== Human CD4+ T cells after 72 h anti-CD3/anti-CD28 activation compared with resting cells ==

CD4+ T cells purified from healthy donors' blood were either frozen at once or stimulated through the T cell receptor (CD3) with CD28 co-stimulation for three days in medium containing human serum. This stimulation mimics antigen recognition and drives the cells to grow, divide and start making effector molecules.

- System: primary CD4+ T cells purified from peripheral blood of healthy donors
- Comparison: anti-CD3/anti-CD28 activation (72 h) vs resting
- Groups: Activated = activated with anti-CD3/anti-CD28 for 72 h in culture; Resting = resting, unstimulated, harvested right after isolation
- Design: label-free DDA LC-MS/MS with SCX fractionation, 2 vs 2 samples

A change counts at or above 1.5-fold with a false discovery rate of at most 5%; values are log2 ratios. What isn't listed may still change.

Of 2859 proteins tested, 128 were higher and 3 lower in “Activated” than in “Resting”.

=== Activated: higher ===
MCM2_HUMANDNAreplicationlicensingfactorM (DNA replication licensing factor MCM2): +7.8; MCM4_HUMANDNAreplicationlicensingfactorM (DNA replication licensing factor MCM4): +7.3; IFIT3_HUMANInterferon-inducedproteinwith (Interferon-induced protein with tetratricopeptide repeats 3): +6.6; MCM7_HUMANDNAreplicationlicensingfactorM (DNA replication licensing factor MCM7): +6.6; GBP5_HUMANGuanylate-bindingprotein5 (Guanylate-binding protein 5): +5.9; MCM3_HUMANDNAreplicationlicensingfactorM (DNA replication licensing factor MCM3): +4.8; 4F2_HUMAN4F2cell-surfaceantigenheavychai (4F2 cell-surface antigen heavy chain): +4.3; RIR1_HUMANRibonucleoside-diphosphateredu (Ribonucleoside-diphosphate reductase large subunit): +4.1; MX1_HUMANInterferon-inducedGTP-bindingpr (Interferon-induced GTP-binding protein Mx1): +3.9; Importin-4: +3.8; Fascin: +3.7; MCM5_HUMANDNAreplicationlicensingfactorM (DNA replication licensing factor MCM5): +3.7; MCM6_HUMANDNAreplicationlicensingfactorM (DNA replication licensing factor MCM6): +3.7; SERC_HUMANPhosphoserineaminotransferase (Phosphoserine aminotransferase): +3.6; APOL2_HUMANApolipoproteinL2 (Apolipoprotein L2): +3.2; BACH_HUMANCytosolicacylcoenzymeAthioeste (Cytosolic acyl coenzyme A thioester hydrolase): +3.0; SYWC_HUMANTryptophan--tRNAligase (Tryptophan--tRNA ligase, cytoplasmic): +3.0; PAR14_HUMANProteinmono-ADP-ribosyltransf (Protein mono-ADP-ribosyltransferase PARP14): +2.9; LG3BP_HUMANGalectin-3-bindingprotein (Galectin-3-binding protein): +2.8; EMC1_HUMANERmembraneproteincomplexsubuni (ER membrane protein complex subunit 1): +2.7; PCNA_HUMANProliferatingcellnuclearantige (Proliferating cell nuclear antigen): +2.5; IN35_HUMANInterferon-induced35kDaprotein (Interferon-induced 35 kDa protein): +2.4; RIF1_HUMANTelomere-associatedproteinRIF1 (Telomere-associated protein RIF1): +2.4; TYPH_HUMANThymidinephosphorylase (Thymidine phosphorylase): +2.4; DDX21_HUMANNucleolarRNAhelicase2 (Nucleolar RNA helicase 2): +2.2; GLYM_HUMANSerinehydroxymethyltransferase (Serine hydroxymethyltransferase, mitochondrial): +2.2; BTF3_HUMANTranscriptionfactorBTF3 (Transcription factor BTF3): +2.1.
DUT_HUMANDeoxyuridine5'-triphosphatenucl (Deoxyuridine 5-triphosphate nucleotidohydrolase, mitochondrial): +2.1; SATB1_HUMANDNA-bindingproteinSATB1 (DNA-binding protein SATB1): +2.0; HS90B_HUMANHeatshockproteinHSP90-beta (Heat shock protein HSP 90-beta): +1.8; NP1L1_HUMANNucleosomeassemblyprotein1-li (Nucleosome assembly protein 1-like 1): +1.7.

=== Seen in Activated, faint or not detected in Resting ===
GRAB_HUMANGranzymeB (Granzyme B): 2/2 replicates; IMA1_HUMANImportinsubunitalpha-1 (Importin subunit alpha-1): 2/2 replicates; TFR1_HUMANTransferrinreceptorprotein1 (Transferrin receptor protein 1): 2/2 replicates; MA7D3_HUMANMAP7domain-containingprotein3 (MAP7 domain-containing protein 3): 2/2 replicates; IRF4_HUMANInterferonregulatoryfactor4 (Interferon regulatory factor 4): 2/2 replicates; TOP2A_HUMANDNAtopoisomerase2-alpha (DNA topoisomerase 2-alpha): 2/2 replicates; CRTC1_HUMANCREB-regulatedtranscriptionco (CREB-regulated transcription coactivator 1): 2/2 replicates; MTDC_HUMANBifunctionalmethylenetetrahydr (Bifunctional methylenetetrahydrofolate dehydrogenase/cyclohydrolase, mitochondrial): 2/2 replicates; AAAT_HUMANNeutralaminoacidtransporterB(0 (Neutral amino acid transporter B(0)): 2/2 replicates; TFB1M_HUMANDimethyladenosinetransferase1 (Dimethyladenosine transferase 1, mitochondrial): 2/2 replicates; APOB_HUMANApolipoproteinB-100 (Apolipoprotein B-100): 2/2 replicates; ICAM1_HUMANIntercellularadhesionmolecule (Intercellular adhesion molecule 1): 2/2 replicates; TYSY_HUMANThymidylatesynthase (Thymidylate synthase): 2/2 replicates; CDK1_HUMANCyclin-dependentkinase1 (Cyclin-dependent kinase 1): 2/2 replicates; CLU_HUMANClusteredmitochondriaproteinhom (Clustered mitochondria protein homolog): 2/2 replicates; LAT1_HUMANLargeneutralaminoacidstranspor (Large neutral amino acids transporter small subunit 1): 2/2 replicates; TBA1C_HUMANTubulinalpha-1Cchain (Tubulin alpha-1C chain): 2/2 replicates; SMC2_HUMANStructuralmaintenanceofchromos (Structural maintenance of chromosomes protein 2): 2/2 replicates; Midasin: 2/2 replicates; IL17F_HUMANInterleukin-17F (Interleukin-17F): 2/2 replicates; JUNB_HUMANTranscriptionfactorjun-B (Transcription factor jun-B): 2/2 replicates; SMC4_HUMANStructuralmaintenanceofchromos (Structural maintenance of chromosomes protein 4): 2/2 replicates.
RL22L_HUMAN60SribosomalproteinL22-like1 (60S ribosomal protein L22-like 1): 2/2 replicates; BLM_HUMANBloomsyndromeprotein (Bloom syndrome protein): 2/2 replicates; OAS1_HUMAN2'-5'-oligoadenylatesynthase1 (2-5-oligoadenylate synthase 1): 2/2 replicates; CLPX_HUMANATP-dependentClpproteaseATP-bi (ATP-dependent Clp protease ATP-binding subunit clpX-like, mitochondrial): 2/2 replicates; HMCS1_HUMANHydroxymethylglutaryl-CoAsynt (Hydroxymethylglutaryl-CoA synthase, cytoplasmic): 2/2 replicates; Vitronectin: 2/2 replicates; IFIH1_HUMANInterferon-inducedhelicaseCdo (Interferon-induced helicase C domain-containing protein 1): 2/2 replicates; UHRF1_HUMANE3ubiquitin-proteinligaseUHRF (E3 ubiquitin-protein ligase UHRF1): 2/2 replicates; CND1_HUMANCondensincomplexsubunit1 (Condensin complex subunit 1): 2/2 replicates; BST2_HUMANBonemarrowstromalantigen2 (Bone marrow stromal antigen 2): 2/2 replicates; NOP53_HUMANRibosomebiogenesisproteinNOP5 (Ribosome biogenesis protein NOP53): 2/2 replicates; DYR_HUMANDihydrofolatereductase (Dihydrofolate reductase): 2/2 replicates; KITH_HUMANThymidinekinase (Thymidine kinase, cytosolic): 2/2 replicates; DOHH_HUMANDeoxyhypusinehydroxylase (Deoxyhypusine hydroxylase): 2/2 replicates; NUFP2_HUMANNuclearfragileXmentalretardat (Nuclear fragile X mental retardation-interacting protein 2): 2/2 replicates; EXOS8_HUMANExosomecomplexcomponentRRP43 (Exosome complex component RRP43): 2/2 replicates; H7BZW1 (Cilia- and flagella-associated protein 298): 2/2 replicates; LARP4_HUMANLa-relatedprotein4 (La-related protein 4): 2/2 replicates; HELLS_HUMANLymphoid-specifichelicase (Lymphoid-specific helicase): 2/2 replicates; CLPT1_HUMANCleftlipandpalatetransmembran (Cleft lip and palate transmembrane protein 1): 2/2 replicates; IFNG_HUMANInterferongamma (Interferon gamma): 2/2 replicates; FAKD2_HUMANFASTkinasedomain-containingpr (FAST kinase domain-containing protein 2, mitochondrial): 2/2 replicates.
LRC58_HUMANLeucine-richrepeat-containing (Leucine-rich repeat-containing protein 58): 2/2 replicates; COMD4_HUMANCOMMdomain-containingprotein4 (COMM domain-containing protein 4): 2/2 replicates; UBL5_HUMANUbiquitin-likeprotein5 (Ubiquitin-like protein 5): 2/2 replicates; RFC5_HUMANReplicationfactorCsubunit5 (Replication factor C subunit 5): 2/2 replicates; BRAT1_HUMANBRCA1-associatedATMactivator1 (BRCA1-associated ATM activator 1): 2/2 replicates; CO3_HUMANComplementC3 (Complement C3): 2/2 replicates; IFI44_HUMANInterferon-inducedprotein44 (Interferon-induced protein 44): 2/2 replicates; SLAF1_HUMANSignalinglymphocyticactivatio (Signaling lymphocytic activation molecule): 2/2 replicates; IF44L_HUMANInterferon-inducedprotein44-l (Interferon-induced protein 44-like): 2/2 replicates; ATAD2_HUMANATPasefamilyAAAdomain-contain (ATPase family AAA domain-containing protein 2): 2/2 replicates; SPS2L_HUMANSPATS2-likeprotein (SPATS2-like protein): 2/2 replicates; KAD6_HUMANAdenylatekinaseisoenzyme6 (Adenylate kinase isoenzyme 6): 2/2 replicates; UBE2T_HUMANUbiquitin-conjugatingenzymeE2 (Ubiquitin-conjugating enzyme E2 T): 2/2 replicates; TF3C3_HUMANGeneraltranscriptionfactor3Cp (General transcription factor 3C polypeptide 3): 2/2 replicates; A0A0J9YVX5 (Golgi-associated PDZ and coiled-coil motif-containing protein): 2/2 replicates; APOD_HUMANApolipoproteinD (Apolipoprotein D): 2/2 replicates; TNR4_HUMANTumornecrosisfactorreceptorsup (Tumor necrosis factor receptor superfamily member 4): 2/2 replicates; UBE2S_HUMANUbiquitin-conjugatingenzymeE2 (Ubiquitin-conjugating enzyme E2 S): 2/2 replicates; UBE2C_HUMANUbiquitin-conjugatingenzymeE2 (Ubiquitin-conjugating enzyme E2 C): 2/2 replicates; ARL2_HUMANADP-ribosylationfactor-likepro (ADP-ribosylation factor-like protein 2): 2/2 replicates; UCK2_HUMANUridine-cytidinekinase2 (Uridine-cytidine kinase 2): 2/2 replicates; GNL3L_HUMANGuaninenucleotide-bindingprot (Guanine nucleotide-binding protein-like 3-like protein): 2/2 replicates.
GALE_HUMANUDP-glucose4-epimerase (UDP-glucose 4-epimerase): 2/2 replicates; DHYS_HUMANDeoxyhypusinesynthase (Deoxyhypusine synthase): 2/2 replicates; PRI2_HUMANDNAprimaselargesubunit (DNA primase large subunit): 2/2 replicates; CNO11_HUMANCCR4-NOTtranscriptioncomplexs (CCR4-NOT transcription complex subunit 11): 2/2 replicates; KIF22_HUMANKinesin-likeproteinKIF22 (Kinesin-like protein KIF22): 2/2 replicates; S29A1_HUMANEquilibrativenucleosidetransp (Equilibrative nucleoside transporter 1): 2/2 replicates; Clusterin: 2/2 replicates; NSA2_HUMANRibosomebiogenesisproteinNSA2h (Ribosome biogenesis protein NSA2 homolog): 2/2 replicates; TM214_HUMANTransmembraneprotein214 (Transmembrane protein 214): 2/2 replicates; RBM19_HUMANProbableRNA-bindingprotein19 (Probable RNA-binding protein 19): 2/2 replicates; KIF11_HUMANKinesin-likeproteinKIF11 (Kinesin-like protein KIF11): 2/2 replicates; TELO2_HUMANTelomerelengthregulationprote (Telomere length regulation protein TEL2 homolog): 2/2 replicates; PLS1_HUMANPhospholipidscramblase1 (Phospholipid scramblase 1): 2/2 replicates; SAR1B_HUMANGTP-bindingproteinSAR1b (GTP-binding protein SAR1b): 2/2 replicates; FANCI_HUMANFanconianemiagroupIprotein (Fanconi anemia group I protein): 2/2 replicates; EMC7_HUMANERmembraneproteincomplexsubuni (ER membrane protein complex subunit 7): 2/2 replicates; NOG2_HUMANNucleolarGTP-bindingprotein2 (Nucleolar GTP-binding protein 2): 2/2 replicates; TRM1_HUMANtRNA(guanine(26)-N(2))-dimethy (tRNA (guanine(26)-N(2))-dimethyltransferase): 2/2 replicates; A0A3B3ITS8 (DNA primase small subunit): 2/2 replicates; TM165_HUMANTransmembraneprotein165 (Transmembrane protein 165): 2/2 replicates; RT14_HUMAN28SribosomalproteinS14 (28S ribosomal protein S14, mitochondrial): 2/2 replicates; LSM7_HUMANU6snRNA-associatedSm-likeprote (U6 snRNA-associated Sm-like protein LSm7): 2/2 replicates.
DDX20_HUMANProbableATP-dependentRNAhelic (Probable ATP-dependent RNA helicase DDX20): 2/2 replicates; BAK_HUMANBcl-2homologousantagonist/kille (Bcl-2 homologous antagonist/killer): 2/2 replicates; UBR5_HUMANE3ubiquitin-proteinligaseUBR5 (E3 ubiquitin-protein ligase UBR5): 2/2 replicates; AKAP2_HUMANA-kinaseanchorprotein2 (A-kinase anchor protein 2): 2/2 replicates; DDX10_HUMANProbableATP-dependentRNAhelic (Probable ATP-dependent RNA helicase DDX10): 2/2 replicates; PUS7_HUMANPseudouridylatesynthase7homolo (Pseudouridylate synthase 7 homolog): 2/2 replicates; Napsin-A: 2/2 replicates; ITB7_HUMANIntegrinbeta-7 (Integrin beta-7): 2/2 replicates; NCDN_HUMANNeurochondrin (Neurochondrin): 2/2 replicates.

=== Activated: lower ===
Gelsolin: -2.9; DPYD_HUMANDihydropyrimidinedehydrogenase (Dihydropyrimidine dehydrogenase): -2.6; TPP1_HUMANTripeptidyl-peptidase1 (Tripeptidyl-peptidase 1): -2.3.

Many of the proteins that rise belong to DNA replication (MCM2-7, PCNA, DNA topoisomerase 2-alpha, ribonucleotide reductase), nutrient uptake (4F2/CD98, transferrin receptor, the glutamine transporter SLC1A5) and serine and one-carbon metabolism, in line with cells entering division. Interferon-induced proteins such as IFIT3, GBP5 and MX1 also rise, as do granzyme B and IRF4. The resting cells were fresh isolates while the activated cells spent three days in culture, so some differences may come from culture itself and from carryover of other blood cells in the fresh preparation.